**Alcohol dehydrogenase, zinc-containing (PP_2476) in Pseudomonas putida**

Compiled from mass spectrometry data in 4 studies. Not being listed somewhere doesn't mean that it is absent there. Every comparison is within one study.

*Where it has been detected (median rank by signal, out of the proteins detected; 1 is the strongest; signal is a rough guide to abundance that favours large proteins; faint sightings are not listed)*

  cultured cells [rank 1200 of 1900 (3 studies, 1100 to 1300)]

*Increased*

  24 h vs 8 h in deepwell plates — Pseudomonas putida KT2440 engineered strain 2595 — 3.7-fold (n=3)
  48 h vs 8 h in deepwell plates — Pseudomonas putida KT2440 engineered strain 2595 — 4.3-fold (n=3)
  24 h vs 8 h in tubes — Pseudomonas putida KT2440 engineered strain 2595 — 3.2-fold (n=3)
  48 h vs 8 h in tubes — Pseudomonas putida KT2440 engineered strain 2595 — 21-fold (n=3)
  acetate-evolved clone vs parental strain, both grown in 100 mM acetate — genome-reduced Pseudomonas putida KT2440 SEM1.4 cells grown on acetate minimal medium — 2.2-fold (n=4)